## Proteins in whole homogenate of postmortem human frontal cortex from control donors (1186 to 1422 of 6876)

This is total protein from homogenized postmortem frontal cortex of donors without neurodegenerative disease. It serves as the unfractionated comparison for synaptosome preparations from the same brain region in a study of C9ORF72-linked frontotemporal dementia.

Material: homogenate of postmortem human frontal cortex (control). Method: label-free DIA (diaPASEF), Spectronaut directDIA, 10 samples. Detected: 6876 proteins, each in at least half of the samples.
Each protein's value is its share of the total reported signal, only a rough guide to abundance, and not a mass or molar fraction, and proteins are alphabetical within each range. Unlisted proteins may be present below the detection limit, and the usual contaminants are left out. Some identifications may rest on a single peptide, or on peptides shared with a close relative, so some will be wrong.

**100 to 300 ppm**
Activator of 90 kDa heat shock protein ATPase homolog 1 (AHSA1); Rho GTPase-activating protein 1 (ARHGAP1); ADP-ribosylation factor-like protein 2 (ARL2); Charged multivesicular body protein 1a (CHMP1A); CLIP-associating protein 2 (CLASP2); COP9 signalosome complex subunit 4 (COPS4); Cullin-2 (CUL2); CYFIP-related Rac1 interactor A (CYRIA); GTP-binding protein Di-Ras2 (DIRAS2); DnaJ homolog subfamily C member 5 (DNAJC5); Eukaryotic initiation factor 4A-II (EIF4A2); ELKS/Rab6-interacting/CAST family member 1 (ERC1).
Glutamate--cysteine ligase catalytic subunit (GCLC); Ganglioside-induced differentiation-associated protein 1 (GDAP1); Glycolipid transfer protein (GLTP); G-protein coupled receptor 37-like 1 (GPR37L1); Histone H2B type 3-B (H2BC26); 3-hydroxyisobutyrate dehydrogenase, mitochondrial (HIBADH); Heterogeneous nuclear ribonucleoprotein L-like (HNRNPLL); Immunoglobulin kappa variable 3D-11 (IGKV3D-11/IGKV3-11); Immunoglobulin lambda-like polypeptide 5 (IGLL5); KH domain-containing, RNA-binding, signal transduction-associated protein 1 (KHDRBS1); Lon protease homolog, mitochondrial (LONP1); Dual specificity mitogen-activated protein kinase kinase 4 (MAP2K4).
Corrinoid adenosyltransferase MMAB (MMAB); Maestro heat-like repeat-containing protein family member 2B (MROH2B); NAD(P)H-hydrate epimerase (NAXE); Cytoplasmic protein NCK2 (NCK2); Protein NDRG1 (NDRG1); Nidogen-1 (NID1); Protein NipSnap homolog 3A (NIPSNAP3A); Nucleoside diphosphate kinase A (NME1); Numb-like protein (NUMBL); Programmed cell death protein 10 (PDCD10); Protein disulfide-isomerase A6 (PDIA6); Xaa-Pro dipeptidase (PEPD).
Amidophosphoribosyltransferase (PPAT); Serine/threonine-protein phosphatase 2A 56 kDa regulatory subunit gamma isoform (PPP2R5C); 26S proteasome non-ATPase regulatory subunit 11 (PSMD11); Regulator of G-protein signaling 6 (RGS6); Ribonuclease pancreatic (RNASE1); Small ribosomal subunit protein eS19 (RPS19).

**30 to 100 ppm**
Isobutyryl-CoA dehydrogenase, mitochondrial (ACAD8); Short-chain specific acyl-CoA dehydrogenase, mitochondrial (ACADS); Cytoplasmic aconitate hydratase (ACO1); Actin-related protein 10 (ACTR10); Arf-GAP with dual PH domain-containing protein 1 (ADAP1); Adenylosuccinate synthetase isozyme 2 (ADSS2); Arf-GAP with GTPase, ANK repeat and PH domain-containing protein 1 (AGAP1); Arf-GAP with GTPase, ANK repeat and PH domain-containing protein 3 (AGAP3); Neuroblast differentiation-associated protein AHNAK (AHNAK); Aminoacyl tRNA synthase complex-interacting multifunctional protein 1 (AIMP1); Adenylate kinase 4, mitochondrial (AK4); Annexin A3 (ANXA3); DNA repair nuclease/redox regulator APEX1 (APEX1); Rho guanine nucleotide exchange factor 7 (ARHGEF7); ADP-ribosylation factor-like protein 8A (ARL8A); Armadillo repeat-containing X-linked protein 3 (ARMCX3).
Beclin 1-associated autophagy-related key regulator (ATG14); Atlastin-1 (ATL1); ATP synthase F(0) complex subunit e, mitochondrial (ATP5ME); D-beta-hydroxybutyrate dehydrogenase, mitochondrial (BDH1); BRO1 domain-containing protein BROX (BROX); UPF0696 protein C11orf68 (C11orf68); Caskin-1 (CASKIN1); Cholecystokinin (CCK); CUGBP Elav-like family member 2 (CELF2); Charged multivesicular body protein 3 (CHMP3); Charged multivesicular body protein 5 (CHMP5); Claudin-11 (CLDN11); CAP-Gly domain-containing linker protein 2 (CLIP2); Collagen alpha-1(XVIII) chain (COL18A1); COP9 signalosome complex subunit 5 (COPS5); Cytochrome c oxidase subunit 5A, mitochondrial (COX5A).
Cytochrome c oxidase subunit 5B, mitochondrial (COX5B); Complexin-2 (CPLX2); Cysteine-rich protein 1 (CRIP1); Src substrate cortactin (CTTN); Cullin-4B (CUL4B); DAZ-associated protein 1 (DAZAP1); Serine/threonine-protein kinase DCLK2 (DCLK2); Disks large homolog 3 (DLG3); DmX-like protein 2 (DMXL2); Desmoplakin (DSP); Ethylmalonyl-CoA decarboxylase (ECHDC1); EF-hand domain-containing protein D1 (EFHD1); Eukaryotic translation initiation factor 2 subunit 2 (EIF2S2); Eukaryotic translation initiation factor 2 subunit 3 (EIF2S3); Eukaryotic translation initiation factor 3 subunit A (EIF3A); Eukaryotic translation initiation factor 5A-1 (EIF5A).
Glycerophosphocholine cholinephosphodiesterase ENPP6 (ENPP6); ERO1-like protein alpha (ERO1A); Eukaryotic peptide chain release factor subunit 1 (ETF1); Ena/VASP-like protein (EVL); Fumarylacetoacetase (FAH); Oxaloacetate tautomerase FAHD2A, mitochondrial (FAHD2A); F-box/LRR-repeat protein 16 (FBXL16); Filamin-B (FLNB); Flotillin-1 (FLOT1); Flotillin-2 (FLOT2); Fibronectin type III and SPRY domain-containing protein 1 (FSD1); FXYD domain-containing ion transport regulator 6 (FXYD6); Glutamine amidotransferase-like class 1 domain-containing protein 3, mitochondrial (GATD3); GDP-L-fucose synthase (GFUS); Guanine nucleotide-binding protein G(olf) subunit alpha (GNAL); Transmembrane glycoprotein NMB (GPNMB).
Metabotropic glycine receptor (GPR158); Glutathione S-transferase kappa 1 (GSTK1); Histone H1.3 (H1-3); Hyaluronan and proteoglycan link protein 4 (HAPLN4); Haloacid dehalogenase-like hydrolase domain-containing protein 2 (HDHD2); Adenosine 5'-monophosphoramidase HINT3 (HINT3); Heterogeneous nuclear ribonucleoprotein U-like protein 2 (HNRNPUL2); 3-hydroxyacyl-CoA dehydrogenase type-2 (HSD17B10); Hypoxia up-regulated protein 1 (HYOU1); Immunoglobulin heavy constant gamma 3 (IGHG3); Immunoglobulin heavy variable 3-30 (IGHV3-30/IGHV3-30-5); Immunoglobulin kappa variable 1-5 (IGKV1-5); Immunoglobulin kappa variable 3-15 (IGKV3-15); MICOS complex subunit MIC60 (IMMT); Isochorismatase domain-containing protein 2 (ISOC2); Josephin-2 (JOSD2).
BTB/POZ domain-containing protein KCTD12 (KCTD12); Far upstream element-binding protein 2 (KHSRP); Uncharacterized protein KIAA0513 (KIAA0513); Uncharacterized protein KIAA1614 (KIAA1614); Kynurenine--oxoglutarate transaminase 3 (KYAT3); Leucine carboxyl methyltransferase 1 (LCMT1); Galectin-3 (LGALS3); Protein lin-7 homolog B (LIN7B); MAP6 domain-containing protein 1 (MAP6D1); Matrin-3 (MATR3); Methylcrotonoyl-CoA carboxylase beta chain, mitochondrial (MCCC2); Methyl-CpG-binding protein 2 (MECP2); 55 kDa erythrocyte membrane protein (MPP1); Metallothionein-1F (MT1F); ATP-dependent (S)-NAD(P)H-hydrate dehydratase (NAXD); NADH dehydrogenase [ubiquinone] 1 alpha subcomplex assembly factor 2 (NDUFAF2).
Na(+)/H(+) exchange regulatory cofactor NHE-RF2 (NHERF2); Protein NipSnap homolog 3B (NIPSNAP3B); Glycylpeptide N-tetradecanoyltransferase 1 (NMT1); Nitric oxide synthase 1 (NOS1); RNA-binding protein Nova-1 (NOVA1); Nucleophosmin (NPM1); Ribosyldihydronicotinamide dehydrogenase [quinone] (NQO2); Neurexin-3 (NRXN3); NSFL1 cofactor p47 (NSFL1C); 5'-nucleotidase (NT5E); BDNF/NT-3 growth factors receptor (NTRK2); Protein O-GlcNAcase (OGA); Serine/threonine-protein kinase PAK 2 (PAK2); Programmed cell death protein 6 (PDCD6); Prefoldin subunit 2 (PFDN2); 14 kDa phosphohistidine phosphatase (PHPT1).
Presequence protease, mitochondrial (PITRM1); 1-phosphatidylinositol 4,5-bisphosphate phosphodiesterase gamma-1 (PLCG1); Plexin-A1 (PLXNA1); Mitochondrial-processing peptidase subunit alpha (PMPCA); DNA polymerase kappa (POLK); Inorganic pyrophosphatase (PPA1); Serine/threonine-protein phosphatase 2A catalytic subunit beta isoform (PPP2CB); Serine/threonine-protein phosphatase 2A 56 kDa regulatory subunit delta isoform (PPP2R5D); Serine/threonine-protein phosphatase 2B catalytic subunit gamma isoform (PPP3CC); Prolyl endopeptidase-like (PREPL); DNA-dependent protein kinase catalytic subunit (PRKDC); Interferon-inducible double-stranded RNA-dependent protein kinase activator A (PRKRA); Protein arginine N-methyltransferase 5 (PRMT5); Protein prune homolog 2 (PRUNE2); Peroxiredoxin-like 2A (PRXL2A); Proteasome subunit alpha type-2 (PSMA2).
26S proteasome regulatory subunit 8 (PSMC5); 26S proteasome regulatory subunit 10B (PSMC6); 26S proteasome non-ATPase regulatory subunit 1 (PSMD1); 26S proteasome non-ATPase regulatory subunit 12 (PSMD12); 26S proteasome non-ATPase regulatory subunit 14 (PSMD14); 26S proteasome non-ATPase regulatory subunit 4 (PSMD4); Parathymosin (PTMS); Tyrosine-protein phosphatase non-receptor type 4 (PTPN4); Pregnancy zone protein (PZP); Ras-related protein Rab-4A (RAB4A); RNA-binding protein Raly (RALY); Rap guanine nucleotide exchange factor 2 (RAPGEF2); Arginine--tRNA ligase, cytoplasmic (RARS1); Regucalcin (RGN); Large ribosomal subunit protein uL16 (RPL10); Large ribosomal subunit protein uL22 (RPL17).
Large ribosomal subunit protein eL24 (RPL24); Large ribosomal subunit protein eL43 (RPL37A); Small ribosomal subunit protein eS12 (RPS12); Small ribosomal subunit protein uS15 (RPS13); Small ribosomal subunit protein uS19 (RPS15); RuvB-like 1 (RUVBL1); RuvB-like 2 (RUVBL2); Protein S100-A9 (S100A9); Protein S100-B (S100B); Lysosome membrane protein 2 (SCARB2); Splicing factor 1 (SF1); Splicing factor 3A subunit 2 (SF3A2); Shootin-1 (SHTN1); Solute carrier family 25 member 3 (SLC25A3); SRA stem-loop-interacting RNA-binding protein, mitochondrial (SLIRP); STE20-like serine/threonine-protein kinase (SLK).
Stromal membrane-associated protein 1 (SMAP1); Small nuclear ribonucleoprotein Sm D1 (SNRPD1); Putative small nuclear ribonucleoprotein G-like protein 15 (SNRPGP15/SNRPG); Sorting nexin-2 (SNX2); Sorting nexin-6 (SNX6); Sorbin and SH3 domain-containing protein 1 (SORBS1); SRSF protein kinase 2 (SRPK2); STE20/SPS1-related proline-alanine-rich protein kinase (STK39); Striatin (STRN); Protein SGT1 homolog (SUGT1); Synaptic vesicle glycoprotein 2B (SV2B); Tubulin-specific chaperone C (TBCC); Protein TFG (TFG); Mitochondrial import inner membrane translocase subunit Tim9 (TIMM9); TIP41-like protein (TIPRL); Tight junction protein 1 (TJP1).
Translation machinery-associated protein 7 (TMA7); Mitochondrial import receptor subunit TOM70 (TOMM70); Tropomyosin alpha-4 chain (TPM4); Trafficking protein particle complex subunit 1 (TRAPPC1); Trafficking protein particle complex subunit 3 (TRAPPC3); Tumor susceptibility gene 101 protein (TSG101); Translin (TSN); Thiosulfate sulfurtransferase (TST); Tubulin alpha chain-like 3 (TUBAL3); Twinfilin-1 (TWF1); Thioredoxin reductase 1, cytoplasmic (TXNRD1); Ubiquitin-like modifier-activating enzyme 6 (UBA6); Ubiquitin-conjugating enzyme E2 D2 (UBE2D2); Ubiquitin carboxyl-terminal hydrolase 5 (USP5); Ubiquitin carboxyl-terminal hydrolase 7 (USP7); Actin-binding protein WASF3 (WASF3).
WD repeat and FYVE domain-containing protein 1 (WDFY1); Exportin-7 (XPO7); Synaptobrevin homolog YKT6 (YKT6).